== SLC35E2B, Solute carrier family 35 member E2B in Homo sapiens ==

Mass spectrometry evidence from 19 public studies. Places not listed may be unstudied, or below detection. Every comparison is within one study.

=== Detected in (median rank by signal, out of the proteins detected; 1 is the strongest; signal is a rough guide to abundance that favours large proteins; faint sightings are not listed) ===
• pancreatic islets — no. 1800 of 6900 (1 study)
• exocrine pancreas — no. 2100 of 6700 (1 study)
• T-ALL cells — no. 2700 of 7500 (1 study)
• iPSC-derived dopaminergic neurons — no. 3400 of 8800 (1 study)
• HAP1 cells — no. 3500 of 7100 (2 studies, 3200 to 3800)
• NCI-H660 cells — no. 5400 of 9500 (1 study)
• induced neurons — no. 5000 of 7600 (1 study)
• PC-3 cells — no. 5600 of 9000 (1 study)
• LNCaP cells — no. 5900 of 8800 (1 study)

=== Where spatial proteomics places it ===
• Golgi apparatus — iNeurons

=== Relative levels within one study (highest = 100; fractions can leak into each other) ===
• HCC1187 cells 100, HCC70 cells 89, BT-549 cells 75, HCC1937 cells 63, down to LCC2 cells 47

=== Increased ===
• 14 days of differentiation (PBS) vs undifferentiated, in human neural stem cells differentiated in culture for 14 days vs human neural stem cells in culture: 2.7x (n=3)
• Inflachromene (5 days) vs untreated, in proliferative early-passage human IMR90 lung fibroblasts: 1.6x (n=3)
• day 1 vs day 0 of neuronal differentiation, in H9 human embryonic stem cells differentiating into induced neurons by NGN2 induction: 2x (n=2)
• day 2 vs day 0 of neuronal differentiation, in H9 human embryonic stem cells differentiating into induced neurons by NGN2 induction: 2.2x (n=2)
• day 4 vs day 0 of neuronal differentiation, in H9 human embryonic stem cells differentiating into induced neurons by NGN2 induction: 2x (n=2)
• day 6 vs day 0 of neuronal differentiation, in H9 human embryonic stem cells differentiating into induced neurons by NGN2 induction: 1.9x (n=2); this study has 3 more such comparisons
• day 7 of neuronal induction vs undifferentiated iPSCs, in human iPSC-derived cells carrying doxycycline-inducible NGN2, cultured feeder-free: 4.3x (n=3)
• day 14 of neuronal induction vs undifferentiated iPSCs, in human iPSC-derived cells carrying doxycycline-inducible NGN2, cultured feeder-free: 4.8x (n=3)
• day 7 of neuronal differentiation vs undifferentiated iPSCs, in human KOLF2.1J iPSCs differentiated into neurons in culture: quantified only in day 7 (n=5)
• day 10 of neuronal differentiation vs undifferentiated iPSCs, in human KOLF2.1J iPSCs differentiated into neurons in culture: quantified only in day 10 (n=5)
• day 14 of neuronal differentiation vs undifferentiated iPSCs, in human KOLF2.1J iPSCs differentiated into neurons in culture: quantified only in day 14 (n=5)
• day 3 vs day 0 of neuronal induction, 2D culture, in human ReNcell neural stem cells differentiated into neurons: 1.6x (n=2)
• day 8 vs day 0 of neuronal induction, 2D culture, in human ReNcell neural stem cells differentiated into neurons: 1.6x (n=2)
• day 18 vs day 0 of neuronal induction, 2D culture, in human ReNcell neural stem cells differentiated into neurons: 1.6x (n=2)
• differentiation for 10 days vs undifferentiated, wild type, in human SH-SY5Y neuroblastoma cells: 2.2x (n=3)
• DOT1L inhibitor plus EZH2 inhibitor vs DMSO, in human SU-DHL-6 diffuse large B cell lymphoma cells: 1.6x (n=4)

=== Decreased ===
• 10 nM R1881 vs ethanol vehicle, in human LNCaP cells grown in charcoal-stripped serum medium: 1.6x (n=3)
• 10 µM TBBPA vs DMSO (8 days), in in vitro differentiated human SGBS adipocytes: 3.9x (n=4)
• 10 µM TCBPA vs DMSO (8 days), in in vitro differentiated human SGBS adipocytes: 2.2x (n=4)
• acidic pH 6.4 vs pH 7.4, both in hypoxia, in human SW1222 colorectal cancer cells: 2.1x (n=3)